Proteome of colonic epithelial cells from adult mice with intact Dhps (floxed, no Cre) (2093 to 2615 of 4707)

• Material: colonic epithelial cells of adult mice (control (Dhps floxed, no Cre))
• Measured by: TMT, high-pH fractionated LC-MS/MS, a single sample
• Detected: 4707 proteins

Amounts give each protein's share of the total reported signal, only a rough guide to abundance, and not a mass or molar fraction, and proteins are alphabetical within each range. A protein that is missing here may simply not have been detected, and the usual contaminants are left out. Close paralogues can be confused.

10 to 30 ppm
• A4gnt – Alpha-1,4-N-acetylglucosaminyltransferase
• Abcb10 – ATP-binding cassette sub-family B member 10, mitochondrial
• Abcc1 – Multidrug resistance-associated protein 1
• Abcf2 – ATP-binding cassette sub-family F member 2
• Abhd17b – Alpha/beta hydrolase domain-containing protein 17B
• Ablim1 – Actin-binding LIM protein 1
• Abracl – Costars family protein ABRACL
• Adck5 – Uncharacterized aarF domain-containing protein kinase 5
• Adrm1 – Proteasomal ubiquitin receptor ADRM1
• Afg3l1 – Mitochondrial inner membrane m-AAA protease component AFG3L1
• Ahctf1 – Protein ELYS
• Ahsa1 – Activator of 90 kDa heat shock protein ATPase homolog 1
• Aimp2 – Aminoacyl tRNA synthase complex-interacting multifunctional protein 2
• Ak4 – Adenylate kinase 4, mitochondrial
• Akap8 – A-kinase anchor protein 8
• Aldh16a1 – Aldehyde dehydrogenase family 16 member A1
• Ankfy1 – Rabankyrin-5
• Aoc1 – Diamine oxidase [copper-containing]
• Ap3m1 – AP-3 complex subunit mu-1
• Apex1 – DNA repair nuclease/redox regulator APEX1
• Arfgef2 – Brefeldin A-inhibited guanine nucleotide-exchange protein 2
• Arhgdib – Rho GDP-dissociation inhibitor 2
• Arid1a – AT-rich interactive domain-containing protein 1A
• Arpc1a – Actin-related protein 2/3 complex subunit 1A
• Arpc5l – Actin-related protein 2/3 complex subunit 5-like protein
• Ash2l – Set1/Ash2 histone methyltransferase complex subunit ASH2
• Ass1 – Argininosuccinate synthase
• Atp6v0a1 – V-type proton ATPase 116 kDa subunit a 1
• Atp6v1c1 – V-type proton ATPase subunit C 1
• Atp6v1f – V-type proton ATPase subunit F
• Atp8a1 – Phospholipid-transporting ATPase IA
• Atpaf2 – ATP synthase mitochondrial F1 complex assembly factor 2
• Bak1 – Bcl-2 homologous antagonist/killer
• Bax – Apoptosis regulator BAX
• Baz1b – Tyrosine-protein kinase BAZ1B
• Bcap29 – B-cell receptor-associated protein 29
• Bcas2 – Pre-mRNA-splicing factor SPF27
• Bcl2l14 – Apoptosis facilitator Bcl-2-like protein 14
• Bet1l – BET1-like protein
• Blmh – Bleomycin hydrolase
• Blvra – Biliverdin reductase A
• Blvrb – Flavin reductase (NADPH)
• Brk1 – Protein BRICK1
• Ca9 – Carbonic anhydrase 9
• Calml4 – Calmodulin-like protein 4
• Camk1d – Calcium/calmodulin-dependent protein kinase type 1D
• Camsap3 – Calmodulin-regulated spectrin-associated protein 3
• Capn2 – Calpain-2 catalytic subunit
• Capza2 – F-actin-capping protein subunit alpha-2
• Card19 – Caspase recruitment domain-containing protein 19
• Carhsp1 – Calcium-regulated heat stable protein 1
• Casd1 – N-acetylneuraminate (7)9-O-acetyltransferase
• Cbx3 – Chromobox protein homolog 3
• Ccdc93 – Coiled-coil domain-containing protein 93
• Ccz1 – Vacuolar fusion protein CCZ1 homolog
• Cd9 – CD9 antigen
• Cdc42bpb – Serine/threonine-protein kinase MRCK beta
• Cdcp1 – CUB domain-containing protein 1
• Cds2 – Phosphatidate cytidylyltransferase 2
• Cdv3 – Protein CDV3
• Cenpv – Centromere protein V
• Cept1 – Choline/ethanolaminephosphotransferase 1
• Cert1 – Ceramide transfer protein
• Ces1e – Carboxylesterase 1E
• Chil3 – Chitinase-like protein 3
• Chmp1b1 – Charged multivesicular body protein 1B1
• Chmp2b – Charged multivesicular body protein 2b
• Chmp3 – Charged multivesicular body protein 3
• Chp2 – Calcineurin B homologous protein 2
• Chst4 – Carbohydrate sulfotransferase 4
• Cib1 – Calcium and integrin-binding protein 1
• Ckb – Creatine kinase B-type
• Clcn3 – H(+)/Cl(-) exchange transporter 3
• Cmc1 – COX assembly mitochondrial protein homolog
• Cnot1 – CCR4-NOT transcription complex subunit 1
• Cnot9 – CCR4-NOT transcription complex subunit 9
• Cnpy4 – Protein canopy homolog 4
• Coa5 – Cytochrome c oxidase assembly factor 5
• Coa6 – Cytochrome c oxidase assembly factor 6 homolog
• Coa7 – Cytochrome c oxidase assembly factor 7
• Cobll1 – Cordon-bleu protein-like 1
• Cog3 – Conserved oligomeric Golgi complex subunit 3
• Cog5 – Conserved oligomeric Golgi complex subunit 5
• Cog7 – Conserved oligomeric Golgi complex subunit 7
• Coq4 – Ubiquinone biosynthesis protein COQ4 homolog, mitochondrial
• Coq8b – Atypical kinase COQ8B, mitochondrial
• Cpsf3 – Cleavage and polyadenylation specificity factor subunit 3
• Cpsf6 – Cleavage and polyadenylation specificity factor subunit 6
• Crnkl1 – Crooked neck-like protein 1
• Cryzl2 – Quinone oxidoreductase-like protein 2
• Csnk2b – Casein kinase II subunit beta
• Cstf2 – Cleavage stimulation factor subunit 2
• Ctbp2 – C-terminal-binding protein 2
• Ctnnbl1 – Beta-catenin-like protein 1
• Ctsl – Procathepsin L
• Cul1 – Cullin-1
• Cul2 – Cullin-2
• Cul4b – Cullin-4B
• Cwc15 – Spliceosome-associated protein CWC15 homolog
• Dab2ip – Disabled homolog 2-interacting protein
• Dcps – m7GpppX diphosphatase
• Dcxr – L-xylulose reductase
• Ddi2 – Protein DDI1 homolog 2
• Ddx19a – ATP-dependent RNA helicase DDX19A
• Ddx42 – ATP-dependent RNA helicase DDX42
• Ddx6 – Probable ATP-dependent RNA helicase DDX6
• Dek – Protein DEK
• Dennd4c – DENN domain-containing protein 4C
• Des – Desmin
• Dhcr24 – Delta(24)-sterol reductase
• Dhrs13 – Dehydrogenase/reductase SDR family member 13
• Dhrs9 – Dehydrogenase/reductase SDR family member 9
• Dmac2l – ATP synthase subunit s, mitochondrial
• Dock7 – Dedicator of cytokinesis protein 7
• Dpagt1 – UDP-N-acetylglucosamine--dolichyl-phosphate N-acetylglucosaminephosphotransferase
• Dpp7 – Dipeptidyl peptidase 2
• Ears2 – Nondiscriminating glutamyl-tRNA synthetase EARS2, mitochondrial
• Ebp – 3-beta-hydroxysteroid-Delta(8),Delta(7)-isomerase
• Echdc1 – Ethylmalonyl-CoA decarboxylase
• Edc4 – Enhancer of mRNA-decapping protein 4
• Eef1e1 – Eukaryotic translation elongation factor 1 epsilon-1
• Eif1a – Eukaryotic translation initiation factor 1A
• Eif2ak3 – Eukaryotic translation initiation factor 2-alpha kinase 3
• Eif3d – Eukaryotic translation initiation factor 3 subunit D
• Eif3i – Eukaryotic translation initiation factor 3 subunit I
• Eif3j2 – Eukaryotic translation initiation factor 3 subunit J-B
• Eif3m – Eukaryotic translation initiation factor 3 subunit M
• Elovl7 – Very long chain fatty acid elongase 7
• Emc3 – ER membrane protein complex subunit 3
• Ephx2 – Bifunctional epoxide hydrolase 2
• Eps15 – Epidermal growth factor receptor substrate 15
• Eps15l1 – Epidermal growth factor receptor substrate 15-like 1
• Eps8 – Epidermal growth factor receptor kinase substrate 8
• Erbb2 – Receptor tyrosine-protein kinase erbB-2
• Erlec1 – Endoplasmic reticulum lectin 1
• Exoc4 – Exocyst complex component 4
• Fam114a2 – Protein FAM114A2
• Fam174b – Membrane protein FAM174B
• Fam210b – Protein FAM210B, mitochondrial
• Fam3c – Protein FAM3C
• Fam98b – Protein FAM98B
• Farp2 – FERM, ARHGEF and pleckstrin domain-containing protein 2
• Fen1 – Flap endonuclease 1
• Fhit – Bis(5'-adenosyl)-triphosphatase
• Fhl1 – Four and a half LIM domains protein 1
• Fkbp3 – Peptidyl-prolyl cis-trans isomerase FKBP3
• Fkbp5 – Peptidyl-prolyl cis-trans isomerase FKBP5
• Flad1 – FAD synthase
• Flot1 – Flotillin-1
• Frk – Tyrosine-protein kinase FRK
• Fundc2 – FUN14 domain-containing protein 2
• Gabarapl2 – Gamma-aminobutyric acid receptor-associated protein-like 2
• Gar1 – H/ACA ribonucleoprotein complex subunit 1
• Gatb – Glutamyl-tRNA(Gln) amidotransferase subunit B, mitochondrial
• Gclm – Glutamate--cysteine ligase regulatory subunit
• Gfus – GDP-L-fucose synthase
• Gga1 – ADP-ribosylation factor-binding protein GGA1
• Ghdc – GH3 domain-containing protein
• Gigyf2 – GRB10-interacting GYF protein 2
• Gimap4 – GTPase IMAP family member 4
• Glrx – Glutaredoxin-1
• Glul – Glutamine synthetase
• Glyr1 – Cytokine-like nuclear factor N-PAC
• Gm2a – Ganglioside GM2 activator
• Gmfb – Glia maturation factor beta
• Gmps – GMP synthase [glutamine-hydrolyzing]
• Gnaq – Guanine nucleotide-binding protein G(q) subunit alpha
• Gopc – Golgi-associated PDZ and coiled-coil motif-containing protein
• Got1 – Aspartate aminotransferase, cytoplasmic
• Gpx4 – Phospholipid hydroperoxide glutathione peroxidase GPX4
• Grb2 – Growth factor receptor-bound protein 2
• Gstm5 – Glutathione S-transferase Mu 5
• Gstt1 – Glutathione S-transferase theta-1
• Gtf2i – General transcription factor II-I
• Gtf3c1 – General transcription factor 3C polypeptide 1
• Hacd2 – Very-long-chain (3R)-3-hydroxyacyl-CoA dehydratase 2
• Hars1 – Histidine--tRNA ligase, cytoplasmic
• Hdac2 – Histone deacetylase 2
• Hkdc1 – Hexokinase HKDC1
• Hmgcr – 3-hydroxy-3-methylglutaryl-coenzyme A reductase
• Hmgn1 – Non-histone chromosomal protein HMG-14
• Hook1 – Protein Hook homolog 1
• Hprt1 – Hypoxanthine-guanine phosphoribosyltransferase
• Hs2st1 – Heparan sulfate 2-O-sulfotransferase 1
• Hsbp1 – Heat shock factor-binding protein 1
• Hscb – Iron-sulfur cluster co-chaperone protein HscB
• Hsd17b7 – 3-keto-steroid reductase/17-beta-hydroxysteroid dehydrogenase 7
• Hsdl1 – Inactive hydroxysteroid dehydrogenase-like protein 1
• Hspb1 – Heat shock protein beta-1
• Htra2 – Serine protease HTRA2, mitochondrial
• Ier3ip1 – Immediate early response 3-interacting protein 1
• Ifngr1 – Interferon gamma receptor 1
• Impa1 – Inositol monophosphatase 1
• Insr – Insulin receptor
• Ints7 – Integrator complex subunit 7
• Isca2 – Iron-sulfur cluster assembly 2 homolog, mitochondrial
• Itm2b – Integral membrane protein 2B
• Itpr2 – Inositol 1,4,5-trisphosphate-gated calcium channel ITPR2
• Itprid2 – Protein ITPRID2
• Itsn2 – Intersectin-2
• Jtb – Protein JTB
• Kctd12 – BTB/POZ domain-containing protein KCTD12
• Kdm1a – Lysine-specific histone demethylase 1A
• Kdsr – 3-ketodihydrosphingosine reductase
• Kiaa2013 – Uncharacterized protein KIAA2013
• Kpna1 – Importin subunit alpha-5
• Larp7 – La-related protein 7
• Ldah – Lipid droplet-associated hydrolase
• Lemd2 – LEM domain-containing protein 2
• Lemd3 – Inner nuclear membrane protein Man1
• Lgals1 – Galectin-1
• Lgmn – Legumain
• Lipa – Lysosomal acid lipase/cholesteryl ester hydrolase
• Lmbrd2 – G-protein coupled receptor-associated protein LMBRD2
• Lmf1 – Lipase maturation factor 1
• Lnpk – Endoplasmic reticulum junction formation protein lunapark
• Lrrc8d – Volume-regulated anion channel subunit LRRC8D
• Lrrfip1 – Leucine-rich repeat flightless-interacting protein 1
• Lsm12 – Protein LSM12
• Lsm7 – U6 snRNA-associated Sm-like protein LSm7
• Lsm8 – U6 snRNA-associated Sm-like protein LSm8
• Luc7l2 – Putative RNA-binding protein Luc7-like 2
• Luc7l3 – Luc7-like protein 3
• Luzp1 – Leucine zipper protein 1
• Lypla2 – Acyl-protein thioesterase 2
• Lyrm4 – LYR motif-containing protein 4
• Mad1l1 – Mitotic spindle assembly checkpoint protein MAD1
• Maip1 – m-AAA protease-interacting protein 1, mitochondrial
• Mansc1 – MANSC domain-containing protein 1
• Mapk13 – Mitogen-activated protein kinase 13
• Mapre2 – Microtubule-associated protein RP/EB family member 2
• Marcksl1 – MARCKS-related protein
• Mars2 – Methionine--tRNA ligase, mitochondrial
• Mcfd2 – Multiple coagulation factor deficiency protein 2 homolog
• Mcm2 – DNA replication licensing factor MCM2
• Mcm3 – DNA replication licensing factor MCM3
• Mcm4 – DNA replication licensing factor MCM4
• Mcm5 – DNA replication licensing factor MCM5
• Mcm6 – DNA replication licensing factor MCM6
• Mcpt1 – Mast cell protease 1
• Mcur1 – Mitochondrial calcium uniporter regulator 1
• Mep1b – Meprin A subunit beta
• Metap1 – Methionine aminopeptidase 1
• Mettl26 – Methyltransferase-like 26
• Mfap1b – Microfibrillar-associated protein 1B
• Mfn2 – Mitofusin-2
• Mgat2 – Alpha-1,6-mannosyl-glycoprotein 2-beta-N-acetylglucosaminyltransferase
• Mgat5 – Alpha-1,6-mannosylglycoprotein 6-beta-N-acetylglucosaminyltransferase A
• Mical1 – [F-actin]-monooxygenase MICAL1
• Minpp1 – Multiple inositol polyphosphate phosphatase 1
• Mmgt1 – ER membrane protein complex subunit 5
• Mpi – Mannose-6-phosphate isomerase
• Mrpl10 – Large ribosomal subunit protein uL10m
• Mrpl18 – Large ribosomal subunit protein uL18m
• Mrpl35 – Large ribosomal subunit protein bL35m
• Mrpl42 – Large ribosomal subunit protein mL42
• Mrpl51 – Large ribosomal subunit protein mL51
• Mrpl52 – Large ribosomal subunit protein mL52
• Mrpl53 – Large ribosomal subunit protein mL53
• Mrps11 – Small ribosomal subunit protein uS11m
• Mrps12 – Small ribosomal subunit protein uS12m
• Mrps16 – Small ribosomal subunit protein bS16m
• Mrps17 – Small ribosomal subunit protein uS17m
• Mrps18c – Small ribosomal subunit protein bS18m
• Mrps2 – Small ribosomal subunit protein uS2m
• Mrps21 – Small ribosomal subunit protein bS21m
• Mrps24 – Small ribosomal subunit protein uS3m
• Mrps25 – Small ribosomal subunit protein mS25
• Mrrf – Ribosome-recycling factor, mitochondrial
• Msmo1 – Methylsterol monooxygenase 1
• Msn – Moesin
• Msra – Mitochondrial peptide methionine sulfoxide reductase
• Mtco1 – Cytochrome c oxidase subunit 1
• Mthfs – 5-formyltetrahydrofolate cyclo-ligase
• Mtpn – Myotrophin
• Muc4 – Mucin-4
• Myo10 – Unconventional myosin-X
• Myo1c – Unconventional myosin-Ic
• Nadk2 – NAD kinase 2, mitochondrial
• Naip1 – Baculoviral IAP repeat-containing protein 1a
• Nampt – Nicotinamide phosphoribosyltransferase
• Ncbp1 – Nuclear cap-binding protein subunit 1
• Ncoa6 – Nuclear receptor coactivator 6
• Ndrg2 – Protein NDRG2
• Nedd4 – E3 ubiquitin-protein ligase NEDD4
• Nipbl – Nipped-B-like protein
• Nit1 – Deaminated glutathione amidase
• Nrdc – Nardilysin
• Nsfl1c – NSFL1 cofactor p47
• Nudt7 – Peroxisomal coenzyme A diphosphatase NUDT7
• Nup160 – Nuclear pore complex protein Nup160
• Nup188 – Nucleoporin NUP188
• Nup35 – Nucleoporin NUP35
• Nup37 – Nucleoporin Nup37
• Nup58 – Nucleoporin p58/p45
• Ogt – UDP-N-acetylglucosamine--peptide N-acetylglucosaminyltransferase 110 kDa subunit
• Oma1 – Metalloendopeptidase OMA1, mitochondrial
• P06330 – Ig heavy chain V region AC38 205.12
• Paics – Bifunctional phosphoribosylaminoimidazole carboxylase/phosphoribosylaminoimidazole succinocarboxamide synthetase
• Pak1 – Serine/threonine-protein kinase PAK 1
• Paqr4 – Progestin and adipoQ receptor family member 4
• Parl – Presenilin-associated rhomboid-like protein, mitochondrial
• Parm1 – Prostate androgen-regulated mucin-like protein 1 homolog
• Pars2 – Probable proline--tRNA ligase, mitochondrial
• Pbrm1 – Protein polybromo-1
• Pcnp – PEST proteolytic signal-containing nuclear protein
• Pcyox1l – Prenylcysteine oxidase 1-like
• Pdap1 – 28 kDa heat- and acid-stable phosphoprotein
• Pdcd10 – Programmed cell death protein 10
• Pdcd5 – Programmed cell death protein 5
• Pdcd6 – Programmed cell death protein 6
• Pde12 – 2',5'-phosphodiesterase 12
• Pdlim3 – PDZ and LIM domain protein 3
• Pdpr – Pyruvate dehydrogenase phosphatase regulatory subunit, mitochondrial
• Pdzd8 – PDZ domain-containing protein 8
• Pecr – Peroxisomal trans-2-enoyl-CoA reductase
• Pepd – Xaa-Pro dipeptidase
• Pex16 – Peroxisomal membrane protein PEX16
• Pfdn5 – Prefoldin subunit 5
• Pglyrp1 – Peptidoglycan recognition protein 1
• Pgp – Glycerol-3-phosphate phosphatase
• Pik3c2a – Phosphatidylinositol 4-phosphate 3-kinase C2 domain-containing subunit alpha
• Pisd – Phosphatidylserine decarboxylase proenzyme, mitochondrial
• Pld3 – 5'-3' exonuclease PLD3
• Plekha7 – Pleckstrin homology domain-containing family A member 7
• Plin4 – Perilipin-4
• Plpp2 – Phospholipid phosphatase 2
• Plrg1 – Pleiotropic regulator 1
• Plscr1 – Phospholipid scramblase 1
• Pm20d1 – N-fatty-acyl-amino acid synthase/hydrolase PM20D1
• Pnn – Pinin
• Pnpla6 – Patatin-like phospholipase domain-containing protein 6
• Pold1 – DNA polymerase delta catalytic subunit
• Poldip3 – Polymerase delta-interacting protein 3
• Polr2e – DNA-directed RNA polymerases I, II, and III subunit RPABC1
• Ppm1g – Protein phosphatase 1G
• Ppox – Protoporphyrinogen oxidase
• Ppp1ca – Serine/threonine-protein phosphatase PP1-alpha catalytic subunit
• Ppp1r10 – Serine/threonine-protein phosphatase 1 regulatory subunit 10
• Ppp1r7 – Protein phosphatase 1 regulatory subunit 7
• Ppp2ca – Serine/threonine-protein phosphatase 2A catalytic subunit alpha isoform
• Ppp2r5a – Serine/threonine-protein phosphatase 2A 56 kDa regulatory subunit alpha isoform
• Ppp3ca – Protein phosphatase 3 catalytic subunit alpha
• Ppp4r3a – Serine/threonine-protein phosphatase 4 regulatory subunit 3A
• Ppp5c – Serine/threonine-protein phosphatase 5
• Ppp6c – Serine/threonine-protein phosphatase 6 catalytic subunit
• Prkab1 – 5'-AMP-activated protein kinase subunit beta-1
• Prkaca – cAMP-dependent protein kinase catalytic subunit alpha
• Prkar1a – cAMP-dependent protein kinase type I-alpha regulatory subunit
• Prmt1 – Protein arginine N-methyltransferase 1
• Prmt5 – Protein arginine N-methyltransferase 5
• Prpsap1 – Phosphoribosyl pyrophosphate synthase-associated protein 1
• Prpsap2 – Phosphoribosyl pyrophosphate synthase-associated protein 2
• Psmb3 – Proteasome subunit beta type-3
• Ptbp3 – Polypyrimidine tract-binding protein 3
• Ptdss1 – Phosphatidylserine synthase 1
• Ptma – Prothymosin alpha
• Ptpa – Serine/threonine-protein phosphatase 2A activator
• Ptpmt1 – Phosphatidylglycerophosphatase and protein-tyrosine phosphatase 1
• Ptpn11 – Tyrosine-protein phosphatase non-receptor type 11
• Ptprc – Receptor-type tyrosine-protein phosphatase C
• Ptprk – Receptor-type tyrosine-protein phosphatase kappa
• Purb – Transcriptional regulator protein Pur-beta
• Pyy – Peptide YY
• Qpctl – Glutaminyl-peptide cyclotransferase-like protein
• Qsox2 – Sulfhydryl oxidase 2
• Rab32 – Ras-related protein Rab-32
• Rab3gap1 – Rab3 GTPase-activating protein catalytic subunit
• Rab5a – Ras-related protein Rab-5A
• Rab9a – Ras-related protein Rab-9A
• Rac2 – Ras-related C3 botulinum toxin substrate 2
• Rad21 – Double-strand-break repair protein rad21 homolog
• Rad50 – DNA repair protein RAD50
• Rap2c – Ras-related protein Rap-2c
• Rbbp4 – Histone-binding protein RBBP4
• Rbbp6 – E3 ubiquitin-protein ligase RBBP6
• Rbm22 – Pre-mRNA-splicing factor RBM22
• Rbm8a – RNA-binding protein 8A
• Rcc2 – Protein RCC2
• Reep3 – Receptor expression-enhancing protein 3
• Relch – RAB11-binding protein RELCH
• Rhog – Rho-related GTP-binding protein RhoG
• Rigi – Antiviral innate immune response receptor RIG-I
• Rint1 – RAD50-interacting protein 1
• Rnf121 – E3 ubiquitin ligase Rnf121
• Rnf40 – E3 ubiquitin-protein ligase BRE1B
• Rock2 – Rho-associated protein kinase 2
• Rpa1 – Replication protein A 70 kDa DNA-binding subunit
• Rpap3 – RNA polymerase II-associated protein 3
• Rprd1b – Regulation of nuclear pre-mRNA domain-containing protein 1B
• Rprd2 – Regulation of nuclear pre-mRNA domain-containing protein 2
• Rps6ka3 – Ribosomal protein S6 kinase alpha-3
• Rrp12 – RRP12-like protein
• Rsu1 – Ras suppressor protein 1
• Rufy1 – RUN and FYVE domain-containing protein 1
• Rusf1 – RUS family member 1
• Sap18 – Histone deacetylase complex subunit SAP18
• Sar1a – Small COPII coat GTPase SAR1A
• Sars2 – Serine--tRNA ligase, mitochondrial
• Scaf4 – SR-related and CTD-associated factor 4
• Scamp2 – Secretory carrier-associated membrane protein 2
• Scamp3 – Secretory carrier-associated membrane protein 3
• Scamp4 – Secretory carrier-associated membrane protein 4
• Sec23a – Protein transport protein Sec23A
• Seh1l – Nucleoporin SEH1
• Selenot – Thioredoxin reductase-like selenoprotein T
• Septin2 – Septin-2
• Septin5 – Septin-5
• Sh3bgrl2 – SH3 domain-binding glutamic acid-rich-like protein 2
• Sigmar1 – Sigma non-opioid intracellular receptor 1
• Sirt5 – NAD-dependent protein deacylase sirtuin-5, mitochondrial
• Slc12a6 – Solute carrier family 12 member 6
• Slc17a9 – Voltage-gated purine nucleotide uniporter SLC17A9
• Slc30a9 – Proton-coupled zinc antiporter SLC30A9, mitochondrial
• Slc39a11 – Zinc transporter ZIP11
• Slc44a2 – Choline transporter-like protein 2
• Slc44a3 – Choline transporter-like protein 3
• Slc9a1 – Sodium/hydrogen exchanger 1
• Slk – STE20-like serine/threonine-protein kinase
• Smarca5 – SWI/SNF-related matrix-associated actin-dependent regulator of chromatin subfamily A member 5
• Smarcb1 – SWI/SNF-related matrix-associated actin-dependent regulator of chromatin subfamily B member 1
• Smarcc1 – SWI/SNF complex subunit SMARCC1
• Smchd1 – Structural maintenance of chromosomes flexible hinge domain-containing protein 1
• Smim12 – Small integral membrane protein 12
• Snap23 – Synaptosomal-associated protein 23
• Snrpd1 – Small nuclear ribonucleoprotein Sm D1
• Snrpe – Small nuclear ribonucleoprotein E
• Snw1 – SNW domain-containing protein 1
• Snx12 – Sorting nexin-12
• Snx14 – Sorting nexin-14
• Snx4 – Sorting nexin-4
• Snx6 – Sorting nexin-6
• Soat1 – Sterol O-acyltransferase 1
• Sqle – Squalene monooxygenase
• Src – Proto-oncogene tyrosine-protein kinase Src
• Srp9 – Signal recognition particle 9 kDa protein
• Srrm1 – Serine/arginine repetitive matrix protein 1
• St6gal1 – Beta-galactoside alpha-2,6-sialyltransferase 1
• Stard10 – START domain-containing protein 10
• Steap3 – Metalloreductase STEAP3
• Stim2 – Stromal interaction molecule 2
• Stk25 – Serine/threonine-protein kinase 25
• Stom – Stomatin
• Strbp – Spermatid perinuclear RNA-binding protein
• Stub1 – E3 ubiquitin-protein ligase CHIP
• Stx17 – Syntaxin-17
• Stx4 – Syntaxin-4
• Stx8 – Syntaxin-8
• Stxbp2 – Syntaxin-binding protein 2
• Supt6h – Transcription elongation factor SPT6
• Sympk – Symplekin
• Sytl2 – Synaptotagmin-like protein 2
• Tamm41 – Phosphatidate cytidylyltransferase, mitochondrial
• Tap2 – Antigen peptide transporter 2
• Tapt1 – Transmembrane anterior posterior transformation protein 1
• Tax1bp1 – Tax1-binding protein 1 homolog
• Tfip11 – Tuftelin-interacting protein 11
• Tgfbi – Transforming growth factor-beta-induced protein ig-h3
• Thoc3 – THO complex subunit 3
• Thop1 – Thimet oligopeptidase
• Timmdc1 – Complex I assembly factor TIMMDC1, mitochondrial
• Tmbim6 – Bax inhibitor 1
• Tmem11 – Transmembrane protein 11, mitochondrial
• Tmem120a – Transmembrane protein 120A
• Tmem14c – Transmembrane protein 14C
• Tmem168 – Transmembrane protein 168
• Tmem236 – Transmembrane protein 236
• Tmem70 – Transmembrane protein 70, mitochondrial
• Tmem97 – Sigma intracellular receptor 2
• Tmprss4 – Transmembrane protease serine 4
• Tmx4 – Thioredoxin-related transmembrane protein 4
• Tnpo1 – Transportin-1
• Top1 – DNA topoisomerase 1
• Top2b – DNA topoisomerase 2-beta
• Tor1a – Torsin-1A
• Tpp1 – Tripeptidyl-peptidase 1
• Trabd – TraB domain-containing protein
• Triap1 – TP53-regulated inhibitor of apoptosis 1
• Trim25 – E3 ubiquitin/ISG15 ligase TRIM25
• Trmt10c – tRNA methyltransferase 10 homolog C
• Trmu – Mitochondrial tRNA-specific 2-thiouridylase 1
• Trrap – Transformation/transcription domain-associated protein
• Tsg101 – Tumor susceptibility gene 101 protein
• Tspan3 – Tetraspanin-3
• Tspo – Translocator protein
• Ttc38 – Tetratricopeptide repeat protein 38
• Tvp23b – Golgi apparatus membrane protein TVP23 homolog B
• U2af1 – Splicing factor U2AF 35 kDa subunit
• Uaca – Uveal autoantigen with coiled-coil domains and ankyrin repeats
• Ubap2l – Ubiquitin-associated protein 2-like
• Ube2d3 – Ubiquitin-conjugating enzyme E2 D3
• Ube2k – Ubiquitin-conjugating enzyme E2 K
• Ube2m – NEDD8-conjugating enzyme Ubc12
• Ubtf – Nucleolar transcription factor 1
• Uchl3 – Ubiquitin carboxyl-terminal hydrolase isozyme L3
• Ugt2b17 – UDP-glucuronosyltransferase 2B17
• Unc45a – Protein unc-45 homolog A
• Uqcc2 – Ubiquinol-cytochrome c reductase complex assembly factor 2
• Use1 – Vesicle transport protein USE1
• Usp10 – Ubiquitin carboxyl-terminal hydrolase 10
• Usp9x – Ubiquitin carboxyl-terminal hydrolase 9X
• Vamp8 – Vesicle-associated membrane protein 8
• Vars2 – Valine--tRNA ligase, mitochondrial
• Vbp1 – Prefoldin subunit 3
• Vps25 – Vacuolar protein-sorting-associated protein 25
• Vps28 – Vacuolar protein sorting-associated protein 28 homolog
• Vps53 – Vacuolar protein sorting-associated protein 53 homolog
• Vsig10 – V-set and immunoglobulin domain-containing protein 10
• Vti1a – Vesicle transport through interaction with t-SNAREs homolog 1A
• Wapl – Wings apart-like protein homolog
• Wdr11 – WD repeat-containing protein 11
• Wdr18 – WD repeat-containing protein 18
• Wdr33 – pre-mRNA 3' end processing protein WDR33
• Wdr5 – WD repeat-containing protein 5
• Wdr82 – WD repeat-containing protein 82
• Wls – Protein wntless homolog
• Xab2 – Pre-mRNA-splicing factor SYF1
• Yars2 – Tyrosine--tRNA ligase, mitochondrial
• Yipf3 – Protein YIPF3
• Yipf6 – Protein YIPF6
• Ylpm1 – YLP motif-containing protein 1
• Zc3h11a – Zinc finger CCCH domain-containing protein 11A
• Zc3h18 – Zinc finger CCCH domain-containing protein 18